# Equus caballus RPL29, ribosomal protein L29 [ENSECAP00000005489]

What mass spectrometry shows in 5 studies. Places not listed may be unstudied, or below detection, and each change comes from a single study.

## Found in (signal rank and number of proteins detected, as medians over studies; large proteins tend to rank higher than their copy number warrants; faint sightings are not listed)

  articular cartilage — rank 490 of 3000 (1 study)
  endometrium — rank 940 of 2000 (1 study)
  left atrium — rank 1400 of 4500 (1 study)
  left ventricle — rank 1500 of 4500 (1 study)
  right ventricle — rank 1800 of 4600 (1 study)
  right atrium — rank 1800 of 3900 (2 studies, 1500 to 2000)
  myofibroblasts — rank 1800 of 3200 (1 study)